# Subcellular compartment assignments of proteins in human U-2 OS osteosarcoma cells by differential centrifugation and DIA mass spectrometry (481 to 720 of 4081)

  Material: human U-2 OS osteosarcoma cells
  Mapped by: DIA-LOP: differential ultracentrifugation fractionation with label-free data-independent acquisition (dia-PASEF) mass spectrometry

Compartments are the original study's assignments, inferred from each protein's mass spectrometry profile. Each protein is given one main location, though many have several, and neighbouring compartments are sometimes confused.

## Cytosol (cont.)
  ANXA4 | UniProt gives zymogen granule membrane
  ANXA5
  ANXA6
  ANXA7
  APAF1
  APBB1
  APEH
  APIP
  APPL1
  APPL2
  APRT
  ARB2A
  ARCN1
  ARF1 | UniProt gives Golgi and synapse
  ARFGAP1
  ARFIP1 | UniProt gives Golgi
  ARFIP2 | UniProt gives Golgi
  ARHGAP1
  ARHGAP29
  ARHGDIA
  ARHGEF10
  ARIH1
  ARIH2
  ARK2N | UniProt gives nucleus
  ARL2
  ARL2BP
  ARL3
  ARMC6
  ARMT1
  ARNT | UniProt gives nucleus
  ARPIN | UniProt gives cell projection and lamellipodium
  ASAP3
  ASL
  ASMTL
  ASNS
  ASPSCR1
  ASS1
  ATE1
  ATG101
  ATG13
  ATG16L1
  ATG2A | UniProt gives preautophagosomal structure membrane and lipid droplet
  ATG3
  ATG4B
  ATG5
  ATG7
  ATIC
  ATOX1
  ATP6V1A
  ATP6V1B2
  ATXN10
  ATXN3 | UniProt gives nucleus and lysosome
  AVL9 | UniProt gives recycling endosome and membrane
  BABAM1
  BABAM2
  BAG3
  BAG6
  BCAR1
  BCAT1
  BCCIP
  BCL10
  BDH2
  BID
  BLMH
  BLVRA
  BLVRB
  BOLA1 | UniProt gives mitochondrion
  BOLA2
  BPNT1
  BRAT1
  BRCC3
  BRK1
  BROX | UniProt gives nucleus
  BSDC1
  BTF3L4
  C11orf54
  C12orf57
  C16orf87
  C1orf50
  C1orf52
  C2CD5
  C2orf69 | UniProt gives mitochondrion
  C5orf22
  C7orf25
  CA13
  CA2
  CAB39
  CAB39L
  CACUL1
  CALB2 | UniProt gives synapse and cell projection
  CALCOCO1
  CAMK1
  CAMK4
  CAMKK1
  CAMKMT
  CAP1 | UniProt gives cell membrane
  CAP2 | UniProt gives cell membrane
  CAPG
  CAPN1
  CAPN2
  CAPNS1
  CAPZB
  CARHSP1
  CARM1
  CARS1
  CASP2
  CASP3
  CASP6
  CASP7
  CASP8
  CASTOR1
  CBFB | UniProt gives nucleus
  CBR1
  CBR3
  CBS
  CBX1 | UniProt gives nucleus
  CBX3 | UniProt gives nucleus
  CCDC117
  CCDC6
  CCND1
  CCNDBP1
  CDC123
  CDC34
  CDC37
  CDC37L1
  CDC42
  CDC73 | UniProt gives nucleus
  CDK11A
  CDK4
  CDK6
  CDKN1A
  CENPM
  CEP97
  CERT1
  CETN2
  CFDP1 | UniProt gives chromosome and centromere
  CFL1
  CFL2
  CHAC2
  CHD1
  CHM
  CHML
  CHMP4A
  CHMP4B
  CHMP5
  CHMP7
  CHORDC1
  CHRAC1 | UniProt gives nucleus
  CHURC1
  CIAO1
  CIAPIN1
  CIP2A
  CKB
  CKS2
  CLIC1
  CLIC4
  CLSPN | UniProt gives nucleus
  CLTC
  CMPK1
  CNDP2
  CNN2
  CNN3
  COASY
  COG2 | UniProt gives Golgi
  COG3 | UniProt gives Golgi
  COG4
  COG5
  COG6 | UniProt gives Golgi
  COG7 | UniProt gives Golgi
  COG8 | UniProt gives Golgi
  COMMD9
  COPA
  COPB1
  COPE
  COPG1
  COPG2
  COPRS | UniProt gives nucleus
  COPS2
  COPS3
  COPS4
  COPS5
  COPS6
  COPS7A
  COPS7B
  COPS8
  CORO7
  COTL1
  CPNE1
  CPNE3
  CPPED1
  CPTP
  CRABP2
  CRADD
  CRBN
  CRK
  CRKL
  CRLF3
  CRTC1
  CRYBG3
  CSE1L
  CSNK2A1 | UniProt gives nucleus
  CSNK2A2
  CSNK2B | UniProt gives nucleus
  CSTB
  CTBP1
  CTDP1
  CTH
  CTNNBL1
  CTPS1
  CTU1
  CTU2
  CUEDC1
  CUEDC2
  CUL2 | UniProt gives nucleus
  CUL4B
  CUL5 | UniProt gives nucleus
  CUTA
  CWC15 | UniProt gives nucleus
  CWC27 | UniProt gives nucleus
  CXorf38
  CYB5R4 | UniProt gives endoplasmic reticulum
  CYRIA | UniProt gives membrane
  CYRIB | UniProt gives membrane and mitochondrion
  CZIB
  DAP
  DARS1
  DBI | UniProt gives endoplasmic reticulum and Golgi
  DBNL
  DCAF1
  DCAF11
  DCAF6 | UniProt gives nucleus
  DCAF8
  DCAF8L2
  DCK | UniProt gives nucleus
  DCPS
  DCTD
  DCTPP1
  DDAH1
  DDAH2
  DDB1